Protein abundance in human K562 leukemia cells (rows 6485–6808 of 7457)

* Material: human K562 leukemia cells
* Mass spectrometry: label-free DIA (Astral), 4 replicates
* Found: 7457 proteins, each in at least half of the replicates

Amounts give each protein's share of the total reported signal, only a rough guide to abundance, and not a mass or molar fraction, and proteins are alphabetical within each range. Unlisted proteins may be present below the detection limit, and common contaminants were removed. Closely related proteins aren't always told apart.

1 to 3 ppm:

| Gene name | Description |
| --- | --- |
| ABCA3 | Phospholipid-transporting ATPase ABCA3 |
| ABHD6 | Monoacylglycerol lipase ABHD6 |
| ACAP1 | Arf-GAP with coiled-coil, ANK repeat and PH domain-containing protein 1 |
| ADAM15 | Disintegrin and metalloproteinase domain-containing protein 15 |
| ADAT2 | tRNA-specific adenosine deaminase 2 |
| ADNP2 | Activity-dependent neuroprotector homeobox protein 2 |
| ADSS1 | Adenylosuccinate synthetase isozyme 1 |
| AIRIM | AFG2-interacting ribosome maturation factor |
| ALKBH2 | DNA oxidative demethylase ALKBH2 |
| ALKBH6 | Probable RNA/DNA demethylase ALKBH6 |
| ALMS1 | Centrosome-associated protein ALMS1 |
| ANKRD39 | Ankyrin repeat domain-containing protein 39 |
| ARHGEF10 | Rho guanine nucleotide exchange factor 10 |
| ARSB | Arylsulfatase B |
| ARVCF | Splicing regulator ARVCF |
| ASB1 | Ankyrin repeat and SOCS box protein 1 |
| ATAT1 | Alpha-tubulin N-acetyltransferase 1 |
| ATP7B | Copper-transporting ATPase 2 |
| ATP9B | Probable phospholipid-transporting ATPase IIB |
| BANP | Protein BANP |
| BARD1 | BRCA1-associated RING domain protein 1 |
| BBS7 | BBSome complex member BBS7 |
| BBX | HMG box transcription factor BBX |
| BCL9L | B-cell CLL/lymphoma 9-like protein |
| BORCS7 | BLOC-1-related complex subunit 7 |
| BRF2 | Transcription factor IIIB 50 kDa subunit |
| C3orf38 | Uncharacterized protein C3orf38 |
| C4orf33 | UPF0462 protein C4orf33 |
| C6orf120 | UPF0669 protein C6orf120 |
| C9orf40 | Uncharacterized protein C9orf40 |
| CAMK1 | Calcium/calmodulin-dependent protein kinase type 1 |
| CAMKMT | Calmodulin-lysine N-methyltransferase |
| CAMSAP2 | Calmodulin-regulated spectrin-associated protein 2 |
| CAPN15 | Calpain-15 |
| CARD6 | Caspase recruitment domain-containing protein 6 |
| CASTOR2 | Cytosolic arginine sensor for mTORC1 subunit 2 |
| CCDC28A | Coiled-coil domain-containing protein 28A |
| CCDC90B | Coiled-coil domain-containing protein 90B, mitochondrial |
| CCND3 | G1/S-specific cyclin-D3 |
| CCNL2 | Cyclin-L2 |
| CD82 | CD82 antigen |
| CDC6 | Cell division control protein 6 homolog |
| CDKN1B | Cyclin-dependent kinase inhibitor 1B |
| CEP20 | Centrosomal protein 20 |
| CES2 | Cocaine esterase |
| CFAP410 | Cilia- and flagella-associated protein 410 |
| CFAP97 | Cilia- and flagella-associated protein 97 |
| CHD6 | Chromodomain-helicase-DNA-binding protein 6 |
| CHKB | Choline/ethanolamine kinase |
| CHM | Rab proteins geranylgeranyltransferase component A 1 |
| CHST11 | Carbohydrate sulfotransferase 11 |
| CINP | Cyclin-dependent kinase 2-interacting protein |
| CLK4 | Dual specificity protein kinase CLK4 |
| CMC1 | COX assembly mitochondrial protein homolog |
| COL18A1 | Collagen alpha-1(XVIII) chain |
| CPED1 | Cadherin-like and PC-esterase domain-containing protein 1 |
| CPNE7 | Copine-7 |
| CRTC3 | CREB-regulated transcription coactivator 3 |
| CSPP1 | Centrosome and spindle pole-associated protein 1 |
| CTDNEP1 | CTD nuclear envelope phosphatase 1 |
| CTDSP1 | Carboxy-terminal domain RNA polymerase II polypeptide A small phosphatase 1 |
| CTTNBP2NL | CTTNBP2 N-terminal-like protein |
| DAXX | Death domain-associated protein 6 |
| DCAF4 | DDB1- and CUL4-associated factor 4 |
| DDB2 | DNA damage-binding protein 2 |
| DDHD1 | Phospholipase DDHD1 |
| DDX11/DDX11L8 | ATP-dependent DNA helicase DDX11 |
| DENND4B | DENN domain-containing protein 4B |
| DEPDC7 | DEP domain-containing protein 7 |
| DIP2A | Disco-interacting protein 2 homolog A |
| DNMT3B | DNA (cytosine-5)-methyltransferase 3B |
| DOK2 | Docking protein 2 |
| DPP8 | Dipeptidyl peptidase 8 |
| DVL1/DVL1P1 | Segment polarity protein dishevelled homolog DVL-1 |
| EDRF1 | Erythroid differentiation-related factor 1 |
| EEF2KMT | Protein-lysine N-methyltransferase EEF2KMT |
| EIF2AK3 | Eukaryotic translation initiation factor 2-alpha kinase 3 |
| ERICH1 | Glutamate-rich protein 1 |
| ESCO1 | N-acetyltransferase ESCO1 |
| ESPL1 | Separin |
| EXTL3 | Exostosin-like 3 |
| FAM193A | Protein FAM193A |
| FAM222B | Protein FAM222B |
| FANCG | Fanconi anemia group G protein |
| FBRS | Probable fibrosin-1 |
| FCGR2A | Low affinity immunoglobulin gamma Fc region receptor II-a |
| FEZ2 | Fasciculation and elongation protein zeta-2 |
| FHIP1B | FHF complex subunit HOOK-interacting protein 1B |
| FYN | Tyrosine-protein kinase Fyn |
| GAB3 | GRB2-associated-binding protein 3 |
| GALNT10 | Polypeptide N-acetylgalactosaminyltransferase 10 |
| GALNT4 | Polypeptide N-acetylgalactosaminyltransferase 4 |
| GARIN5B | Golgi-associated RAB2 interactor protein 5B |
| GGNBP2 | Gametogenetin-binding protein 2 |
| GGT7 | Glutathione hydrolase 7 |
| GLB1L2 | Beta-galactosidase-1-like protein 2 |
| GLIPR2 | Golgi-associated plant pathogenesis-related protein 1 |
| GLRX | Glutaredoxin-1 |
| GPANK1 | G patch domain and ankyrin repeat-containing protein 1 |
| GSDMD | Gasdermin-D |
| HASPIN | Serine/threonine-protein kinase haspin |
| HCFC2 | Host cell factor 2 |
| HDAC10 | Polyamine deacetylase HDAC10 |
| HERPUD2 | Homocysteine-responsive endoplasmic reticulum-resident ubiquitin-like domain member 2 protein |
| HLA-E | HLA class I histocompatibility antigen, alpha chain E |
| ICAM4 | Intercellular adhesion molecule 4 |
| IFT172 | Intraflagellar transport protein 172 homolog |
| IFT46 | Intraflagellar transport protein 46 homolog |
| IGFBP4 | Insulin-like growth factor-binding protein 4 |
| IL17RA | Interleukin-17 receptor A |
| ING3 | Inhibitor of growth protein 3 |
| JRK | Jerky protein homolog |
| KATNAL1 | Katanin p60 ATPase-containing subunit A-like 1 |
| KCTD10 | BTB/POZ domain-containing adapter for CUL3-mediated RhoA degradation protein 3 |
| KIF21B | Kinesin-like protein KIF21B |
| KLHL22 | Kelch-like protein 22 |
| KLHL26 | Kelch-like protein 26 |
| KLHL42 | Kelch-like protein 42 |
| KMT2C | Histone-lysine N-methyltransferase 2C |
| KRIT1 | Krev interaction trapped protein 1 |
| LIX1L | LIX1-like protein |
| LPCAT4 | Lysophospholipid acyltransferase LPCAT4 |
| LSM10 | U7 snRNA-associated Sm-like protein LSm10 |
| LTBP4 | Latent-transforming growth factor beta-binding protein 4 |
| MAGEA2/MAGEA6 | Melanoma-associated antigen 2 |
| MAML2 | Mastermind-like protein 2 |
| MANBA | Beta-mannosidase |
| MANBAL | Protein MANBAL |
| MANEA | Glycoprotein endo-alpha-1,2-mannosidase |
| MAP3K1 | Mitogen-activated protein kinase kinase kinase 1 |
| MBTD1 | MBT domain-containing protein 1 |
| MEF2D | Myocyte-specific enhancer factor 2D |
| MELTF | Melanotransferrin |
| MEX3B | RNA-binding protein MEX3B |
| MEX3D | RNA-binding protein MEX3D |
| MFSD10 | Major facilitator superfamily domain-containing protein 10 |
| MGAT5 | Alpha-1,6-mannosylglycoprotein 6-beta-N-acetylglucosaminyltransferase A |
| MIER3 | Mesoderm induction early response protein 3 |
| MINDY1 | Ubiquitin carboxyl-terminal hydrolase MINDY-1 |
| MKRN1 | E3 ubiquitin-protein ligase makorin-1 |
| MLF1 | Myeloid leukemia factor 1 |
| MPLKIP | M-phase-specific PLK1-interacting protein |
| MTERF2 | Transcription termination factor 2, mitochondrial |
| MUC1 | Mucin-1 |
| MYO18B | Unconventional myosin-XVIIIb |
| MYSM1 | Deubiquitinase MYSM1 |
| NAA80 | N-alpha-acetyltransferase 80 |
| NBR1 | Next to BRCA1 gene 1 protein |
| NCOA4 | Nuclear receptor coactivator 4 |
| NCS1 | Neuronal calcium sensor 1 |
| NDST2 | Bifunctional heparan sulfate N-deacetylase/N-sulfotransferase 2 |
| NFIL3 | Nuclear factor interleukin-3-regulated protein |
| NT5DC3 | 5'-nucleotidase domain-containing protein 3 |
| NTRK1 | High affinity nerve growth factor receptor |
| NUDT18 | 8-oxo-dGDP phosphatase NUDT18 |
| NXF2 | Nuclear RNA export factor 2 |
| OSBP2 | Oxysterol-binding protein 2 |
| OSBPL7 | Oxysterol-binding protein-related protein 7 |
| PAGE5 | P antigen family member 5 |
| PALMD | Palmdelphin |
| PANK2 | Pantothenate kinase 2, mitochondrial |
| PAX6 | Paired box protein Pax-6 |
| PCMTD1 | Protein-L-isoaspartate O-methyltransferase domain-containing protein 1 |
| PDSS2 | All trans-polyprenyl-diphosphate synthase PDSS2 |
| PEAK1 | Inactive tyrosine-protein kinase PEAK1 |
| PEX7 | Peroxisomal targeting signal 2 receptor |
| PHF12 | PHD finger protein 12 |
| PIGB | GPI alpha-1,2-mannosyltransferase 3 |
| PKN3 | Serine/threonine-protein kinase N3 |
| PKNOX1 | Homeobox protein PKNOX1 |
| PLPP6 | Polyisoprenoid diphosphate/phosphate phosphohydrolase PLPP6 |
| PMM1 | Phosphomannomutase 1 |
| PNPLA8 | Calcium-independent phospholipase A2-gamma |
| POMGNT1 | Protein O-linked-mannose beta-1,2-N-acetylglucosaminyltransferase 1 |
| POMT2 | Protein O-mannosyl-transferase 2 |
| PPFIBP1 | Liprin-beta-1 |
| PPIC | Peptidyl-prolyl cis-trans isomerase C |
| PPIP5K1 | Inositol hexakisphosphate and diphosphoinositol-pentakisphosphate kinase 1 |
| PROSER1 | Proline and serine-rich protein 1 |
| PRR3 | Proline-rich protein 3 |
| PTCD2 | Pentatricopeptide repeat-containing protein 2, mitochondrial |
| PWWP2A | PWWP domain-containing protein 2A |
| PXMP4 | Peroxisomal membrane protein 4 |
| RAB3A | Ras-related protein Rab-3A |
| RAB3B | Ras-related protein Rab-3B |
| RAB3IP | Rab-3A-interacting protein |
| RAD51 | DNA repair protein RAD51 homolog 1 |
| RAD54B | DNA repair and recombination protein RAD54B |
| RAPGEF1 | Rap guanine nucleotide exchange factor 1 |
| RBM20 | RNA-binding protein 20 |
| RCE1 | CAAX prenyl protease 2 |
| REV1 | DNA repair protein REV1 |
| RFFL | E3 ubiquitin-protein ligase rififylin |
| RFLNB | Refilin-B |
| RGP1 | RAB6A-GEF complex partner protein 2 |
| RGS14 | Regulator of G-protein signaling 14 |
| RGS19 | Regulator of G-protein signaling 19 |
| RGS3 | Regulator of G-protein signaling 3 |
| RIT1 | GTP-binding protein Rit1 |
| RMDN2 | Regulator of microtubule dynamics protein 2 |
| RNF146 | E3 ubiquitin-protein ligase RNF146 |
| RNF149 | E3 ubiquitin-protein ligase RNF149 |
| RNF170 | E3 ubiquitin-protein ligase RNF170 |
| RNF34 | E3 ubiquitin-protein ligase RNF34 |
| RNF4 | E3 ubiquitin-protein ligase RNF4 |
| RPS6KC1 | Ribosomal protein S6 kinase delta-1 |
| RUSC1 | AP-4 complex accessory subunit RUSC1 |
| RUSC2 | AP-4 complex accessory subunit RUSC2 |
| SAPCD2 | Suppressor APC domain-containing protein 2 |
| SAV1 | Protein salvador homolog 1 |
| SC5D | Lathosterol oxidase |
| SCNM1 | Sodium channel modifier 1 |
| SCYL3 | Protein-associating with the carboxyl-terminal domain of ezrin |
| SDHAF2 | Succinate dehydrogenase assembly factor 2, mitochondrial |
| SEL1L3 | Protein sel-1 homolog 3 |
| SENP5 | Sentrin-specific protease 5 |
| SENP7 | Sentrin-specific protease 7 |
| SERGEF | Secretion-regulating guanine nucleotide exchange factor |
| SERPINF1 | Pigment epithelium-derived factor |
| SGO2 | Shugoshin 2 |
| SH2B1 | SH2B adapter protein 1 |
| SH3PXD2A | SH3 and PX domain-containing protein 2A |
| SHB | SH2 domain-containing adapter protein B |
| SHPRH | E3 ubiquitin-protein ligase SHPRH |
| SIK2 | Serine/threonine-protein kinase SIK2 |
| SIK3 | Serine/threonine-protein kinase SIK3 |
| SIKE1 | Suppressor of IKBKE 1 |
| SLC20A2 | Sodium-dependent phosphate transporter 2 |
| SLC25A36 | Solute carrier family 25 member 36 |
| SLC25A46 | Mitochondrial outer membrane protein SLC25A46 |
| SLC25A51/SLC25A52 | Mitochondrial nicotinamide adenine dinucleotide transporter SLC25A51 |
| SLC35F5 | Solute carrier family 35 member F5 |
| SLX4IP | Protein SLX4IP |
| SMDT1 | Essential MCU regulator, mitochondrial |
| SMIM26 | Small integral membrane protein 26 |
| SMIM7 | Small integral membrane protein 7 |
| SMUG1 | Single-strand selective monofunctional uracil DNA glycosylase |
| SMURF2 | E3 ubiquitin-protein ligase SMURF2 |
| SNAPC1 | snRNA-activating protein complex subunit 1 |
| SNX13 | Sorting nexin-13 |
| SNX24 | Sorting nexin-24 |
| SPAG1 | Sperm-associated antigen 1 |
| SPARC | SPARC |
| SPIRE1 | Protein spire homolog 1 |
| SPOP | Speckle-type POZ protein |
| SPPL2B | Signal peptide peptidase-like 2B |
| SREBF2 | Sterol regulatory element-binding protein 2 |
| ST3GAL4 | CMP-N-acetylneuraminate-beta-galactosamide-alpha-2,3-sialyltransferase 4 |
| STK17B | Serine/threonine-protein kinase 17B |
| STXBP6 | Syntaxin-binding protein 6 |
| SUPT20H | Transcription factor SPT20 homolog |
| SUPT7L | STAGA complex 65 subunit gamma |
| SZT2 | KICSTOR complex protein SZT2 |
| TADA1 | Transcriptional adapter 1 |
| TANC2 | Protein TANC2 |
| TARBP1 | tRNA (guanosine(18)-2'-O)-methyltransferase TARBP1 |
| TCEANC2 | Transcription elongation factor A N-terminal and central domain-containing protein 2 |
| TCHP | Trichoplein keratin filament-binding protein |
| TFPI | Tissue factor pathway inhibitor |
| THEMIS2 | Protein THEMIS2 |
| TINF2 | TERF1-interacting nuclear factor 2 |
| TMEM101 | Transmembrane protein 101 |
| TMEM131L | Transmembrane protein 131-like |
| TMEM179B | Transmembrane protein 179B |
| TMEM245 | Transmembrane protein 245 |
| TNK2 | Activated CDC42 kinase 1 |
| TNKS | Poly [ADP-ribose] polymerase tankyrase-1 |
| TNRC18 | Trinucleotide repeat-containing gene 18 protein |
| TNRC6A | Trinucleotide repeat-containing gene 6A protein |
| TRAF3 | TNF receptor-associated factor 3 |
| TRAF3IP1 | TRAF3-interacting protein 1 |
| TRDMT1 | tRNA (cytosine(38)-C(5))-methyltransferase |
| TRMT2B | tRNA (uracil-5-)-methyltransferase homolog B |
| TRNAU1AP | tRNA selenocysteine 1-associated protein 1 |
| TRPS1 | Zinc finger transcription factor Trps1 |
| TSPAN31 | Tetraspanin-31 |
| TTC12 | Tetratricopeptide repeat protein 12 |
| TTC14 | Tetratricopeptide repeat protein 14 |
| TTC17 | Tetratricopeptide repeat protein 17 |
| TTPAL | Alpha-tocopherol transfer protein-like |
| TUFT1 | Tuftelin |
| TULP3 | Tubby-related protein 3 |
| TWNK | Twinkle mtDNA helicase |
| UBAP1 | Ubiquitin-associated protein 1 |
| UBE3B | Ubiquitin-protein ligase E3B |
| ULK1 | Serine/threonine-protein kinase ULK1 |
| UNC119 | Protein unc-119 homolog A |
| UNC13B | Protein unc-13 homolog B |
| UNC93B1 | Protein unc-93 homolog B1 |
| UPF3A | Regulator of nonsense transcripts 3A |
| UPRT | Uracil phosphoribosyltransferase homolog |
| USF1 | Upstream stimulatory factor 1 |
| USP38 | Ubiquitin carboxyl-terminal hydrolase 38 |
| USP42 | Ubiquitin carboxyl-terminal hydrolase 42 |
| WIPF1 | WAS/WASL-interacting protein family member 1 |
| XRCC3 | DNA repair protein XRCC3 |
| YAE1 | Protein YAE1 homolog |
| YIF1A | Protein YIF1A |
| YJU2B | Probable splicing factor YJU2B |
| YY1AP1 | YY1-associated protein 1 |
| ZBED1 | E3 SUMO-protein ligase ZBED1 |
| ZBTB10 | Zinc finger and BTB domain-containing protein 10 |
| ZBTB17 | Zinc finger and BTB domain-containing protein 17 |
| ZBTB9 | Zinc finger and BTB domain-containing protein 9 |
| ZDHHC6 | Palmitoyltransferase ZDHHC6 |
| ZFAND5 | AN1-type zinc finger protein 5 |
| ZFP2 | Zinc finger protein ZFP2 |
| ZFP62 | Zinc finger protein 62 homolog |
| ZKSCAN4 | Zinc finger protein with KRAB and SCAN domains 4 |
| ZMIZ2 | Zinc finger MIZ domain-containing protein 2 |
| ZMYND11 | Zinc finger MYND domain-containing protein 11 |
| ZNF189 | Zinc finger protein 189 |
| ZNF407 | Zinc finger protein 407 |
| ZNF444 | Zinc finger protein 444 |
| ZNF445 | Zinc finger protein 445 |
| ZNF48 | Zinc finger protein 48 |
| ZNF580 | Zinc finger protein 580 |
| ZNF644 | Zinc finger protein 644 |
| ZNF655 | Zinc finger protein 655 |
| ZNF770 | Zinc finger protein 770 |
| ZNG1B/ZNG1A | Zinc-regulated GTPase metalloprotein activator 1B |
| ZNHIT3 | Zinc finger HIT domain-containing protein 3 |
| ZSCAN25 | Zinc finger and SCAN domain-containing protein 25 |
| ZSCAN26 | Zinc finger and SCAN domain-containing protein 26 |